**Saccharomyces cerevisiae QCR2, Cytochrome b-c1 complex subunit 2, mitochondrial**

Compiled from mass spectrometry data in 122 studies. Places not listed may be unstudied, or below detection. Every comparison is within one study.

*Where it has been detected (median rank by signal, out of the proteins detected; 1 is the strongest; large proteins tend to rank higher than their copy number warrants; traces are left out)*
- colonies; #63 of 2500 (1 study)
- meiotic cells; #97 of 2600 (1 study)
- cultured cells; #270 of 2800 (95 studies, middle half 150 to 380)
- yeast bread (Triticum aestivum with Saccharomyces cerevisiae); #230 of 1400 (1 study)

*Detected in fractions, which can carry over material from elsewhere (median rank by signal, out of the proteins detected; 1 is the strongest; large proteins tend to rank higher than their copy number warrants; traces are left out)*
- cultured cells, mitochondria; #12 of 2600 (7 studies, 4 to 36)
- cultured cells, 3,000 g pellet; #130 of 3900 (1 study)
- cultured cells, 1,000 g pellet; #170 of 3900 (1 study)
- cultured cells, insoluble fraction; #180 of 3000 (2 studies, 110 to 240)
- cultured cells, vacuoles; #140 of 1600 (4 studies, 110 to 170)
- cultured cells, nucleus; #200 of 3400 (2 studies, 59 to 340)
- cultured cells, 6,000 g pellet; #340 of 4000 (1 study)
- cultured cells, carbonate-washed membranes; #340 of 2900 (1 study)
- cultured cells, ribosomes; #280 of 1900 (1 study)
- cultured cells, ER membranes, Elo3 immunoisolation; #310 of 2100 (1 study)
- cultured cells, crude membranes; #400 of 3500 (1 study)
- cultured cells, vacuolar membrane; #350 of 2600 (1 study)
- cultured cells, soluble fraction; #400 of 2700 (3 studies, 270 to 400)
- cultured cells, ER membranes, Rtn1 immunoisolation; #460 of 1600 (1 study)
- cultured cells, chromatin; #1000 of 4300 (2 studies, 650 to 1400)

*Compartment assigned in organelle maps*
- mitochondrion; yeast cells

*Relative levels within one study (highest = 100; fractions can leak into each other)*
- fractions of cultured cells: 100 kDa filter retentate 100, 50 kDa filter retentate 47, 30 kDa filter retentate 11
- fractions of cultured cells: 3,000 g pellet 100, 1,000 g pellet 63, 6,000 g pellet 24, 12,000 g pellet 1, down to 78,000 g pellet 1

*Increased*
- stationary phase vs logarithmic phase, both in YPD medium [Saccharomyces cerevisiae cells]: 4.1x (n=2)
- tunicamycin (4 h) vs untreated [wild-type Saccharomyces cerevisiae cells grown in SCD medium]: 1.7x (n=4)
- 41°C for 4 h vs 25°C, in wild-type [Saccharomyces cerevisiae BY4741 cells grown in YPD]: 1.6x (n=3)
- 2 h glycerol at 37°C vs glucose, wild type [Saccharomyces cerevisiae BY4741 cells]: 1.6x (n=4)
- desiccated and rehydrated soluble fraction vs total lysate [clarified lysate of Saccharomyces cerevisiae BY4742 cells from log-phase culture]: 1.8x (n=3)
- ethanol vs glucose as carbon source, wild type [Saccharomyces cerevisiae cells]: 11x (n=4)
- oleate vs glucose as carbon source [whole cells of Saccharomyces cerevisiae strain BY4741]: 2x (n=4)

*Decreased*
- nitrogen limitation (C/N 115) vs carbon limitation [Saccharomyces cerevisiae chemostat cultures at dilution rate 0.2 per hour]: 1.6x (n=2)
- NatA knockout vs wild type, both grown on glycerol [BY4741 yeast cells]: 1.6x (n=3)
- 12 °C vs 30 °C [Saccharomyces cerevisiae bioethanol strain Ethanol Red grown in anaerobic glucose-limited chemostats]: 5x (n=3)
- 0.45 mM H2O2 (15 min) vs untreated, monosome fraction [sucrose gradient fractions of formaldehyde-crosslinked cytoplasmic extracts from Saccharomyces cerevisiae BY4741 cells]: 3.2x (n=4)
- 2 h recovery vs YPE growth, wild type [Saccharomyces cerevisiae cells]: 1.8x (n=3)
- PMR1 deletion vs wild type [Saccharomyces cerevisiae cells grown on synthetic minimal glucose medium for 24 h]: 1.4x (n=3)

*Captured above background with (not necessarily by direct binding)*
- His-Hsc82 pull-down vs untagged strain pull-down [cobalt-affinity pull-downs from UV-irradiated Saccharomyces cerevisiae W303 cells]: 28x (n=3)
- Cdc48-FLAG pull-down vs untagged control, at 48 h of growth [anti-FLAG pull-downs from Saccharomyces cerevisiae cells]: 3.2x (n=4)
- GFP-Mrp17 pull-down vs GFP alone [anti-GFP pull-downs from Saccharomyces cerevisiae cells expressing GFP, induced with galactose for 5 h]: quantified only in GFP-Mrp17 (n=4)
- intermembrane space APEX vs no APEX, wild type [streptavidin pull-downs of biotinylated proteins from isolated mitochondria of Saccharomyces cerevisiae]: 2.5x (n=4)
- Aim11-HA pull-down vs empty vector [anti-HA immunoprecipitates from isolated mitochondria of Saccharomyces cerevisiae]: 7.3x (n=2)

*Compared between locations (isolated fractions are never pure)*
- Elo3-isolated ER membranes vs whole cell lysate [Saccharomyces cerevisiae cells expressing Elo3 bait grown in SCD complete medium]: 1.7x higher (n=3)
- Rtn1-isolated ER membranes vs whole cell lysate [Saccharomyces cerevisiae cells expressing Rtn1 bait grown in SCD complete medium]: 1.4x higher (n=3)

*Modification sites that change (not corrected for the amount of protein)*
- S315 phosphorylation (P07257): nitrogen starvation vs exponential growth, wild type [Saccharomyces cerevisiae wild-type cells grown in synthetic dextrose complete medium]: 1.5x higher (n=6)